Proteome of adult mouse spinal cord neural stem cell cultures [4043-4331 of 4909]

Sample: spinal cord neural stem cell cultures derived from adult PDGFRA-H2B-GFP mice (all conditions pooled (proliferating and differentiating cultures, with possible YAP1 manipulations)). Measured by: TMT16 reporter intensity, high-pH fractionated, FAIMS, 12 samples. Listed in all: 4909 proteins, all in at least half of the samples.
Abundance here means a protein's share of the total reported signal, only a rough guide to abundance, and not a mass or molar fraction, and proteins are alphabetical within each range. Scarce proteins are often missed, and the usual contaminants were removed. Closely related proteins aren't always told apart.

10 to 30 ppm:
Acox3; Adarb1; Adcy8; Afg1l; Alad; Alg3; Alkbh8; Anxa4; Apba2; Aplp2; Arf2; Arhgap32; Atp11a; Atp9b; Atrn; Bacc1; Bag3; Bche; Bmpr2; Borcs5; Brat1; Btbd17; Btd; C2cd2l; Ca5b; Cars2; Casp7.
Cbll1; Ccnl2; Cd151; Cd2bp2; Cdc34; Cds2; Cep135; Cert1; Chd1l; Chd6; Chid1; Chmp1a; Clp1; Cnot6; Cnot7; Coil; Cops7b; Coro1a; Cpne2; Cpne8/Cpne5/Cpne9; Crbn; Ctif; Cuedc2; Cul9; Cwf19l1; Cyfip2; Cyp4f14/Cyp4f3.
Cyth2/Cyth3; Dcp1a; Dctn5; Dgat1; Dnaaf5; Dpp9; Drap1; Dtd2; Dzip3; Egln1; Ehbp1; Ehd3; Eif1ad; Elp5; Endog; Epc1; Epha5; Ercc1; Ercc3; Ercc4; Esyt2; Exosc4; Fbxw9; Ferry3; Fig4; Foxo3/Foxo4/Foxo6/…; Frmpd1.
Fyco1; Gabbr1; Gale; Gatd1; Gbe1; Gcfc2; Gdap1; Gfer; Gga3; Gnai3; Gnb4; Golm2; Gpatch11; Gpr107; Gpr180; Gprasp3; Grid2; Grk2; Gspt2; Hagh; Haghl; Hcfc2; Hddc2; Herc1; Hid1; Hip1r; Hoxc8/Hoxb7/Hoxc5/….
Hspbp1; Il6st; Impdh1; Ing1; Inpp5f; Irgq; Itga5; Itm2b; Itm2c; Jmjd7; Jpt2; Kbtbd2; Kdm4c; Kif1c; Kifap3; Lhfpl3; Lias; Lmbrd2; Lsg1; Lsm4; Mad1l1; Magi2; Man1a2; Mars2; Mcat; Mcur1; Mecr.
Mgrn1; Miga2; Mlf2; Mmgt1; Mon1b; Morf4l2; Mospd2; Mthfs; Mtmr9; Naa16; Nabp2; Nacc2; Natd1; Nav2; Ncan; Ncaph; Ncstn; Nde1; Ndufaf6; Nectin2; Nfrkb; Nkap/Nkapl; Nle1; Nmd3; Nmt2; Noc2l; Nrbp2.
Nsd3; Nt5dc3; Nucb2; Odr4; Ogg1; Ormdl3/Ormdl2; Otud4; Ovca2; Pacsin2; Paqr4; Paxbp1; Pdcd2; Pde12; Pdf; Pdpk1; Pex26; Pgrmc2; Phf14; Phkg2; Phlda3; Pih1d1; Pik3c2a; Pld2; Plekhf1; Plgrkt; Plscr3; Polr2c.
Pomt2; Ppcs; Ppfia3; Ppfibp2; Ppp1r37; Ppp2cb; Ppp2r2d; Pqbp1; Prdm2; Prr3; Psmd10; Pten; Ptprs; Pus7l; Pvr; UPF0598 protein C8orf82 homolog (Q8VE95); R3hdm1; Rab2b; Rabgap1l; Rabl3; Rbm33; Rbm38/Rbm24; Rere; Rev3l; Rfxap; Ric8a; Riok3.
Rnaseh2c; Rnf10; Rrp1b; Rrp9; Sbno1; Serac1; Sgip1; Shprh; Sirpa; Slc25a10; Slc25a17; Slc30a5; Slc39a1; Slc39a6; Slc4a1ap; Slc8a2; Smarcd3; Smc5; Smg8; Snap91; Snupn; Stard3; Stat5b/Stat5a; Surf6; Svil; Sybu; Tacc1.
Tanc1; Tatdn1; Tbcel; Tdg; Tgoln1/Tgoln2; Thnsl1; Timm21; Tmem87a; Tmx4; Tnpo2; Tnr; Toe1; Traf6; Trim26; Trmu; Tro; Tsc22d4; Tsr1; Ttc21b; Ttc9; Tubgcp6; Tut4; Tyw1; Ube4a; Uqcc1; Usp30; Usp38.
Vat1l; Vezt; Vps13b; Vps72; Washc1; Wdr55; Wdr73; Yes1; Yif1a; Zfand1; Zfp266; Zfp334; Zfyve1; Zhx1; Zkscan3; Znf32; Znf516.

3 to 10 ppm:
Optn; Prpf18.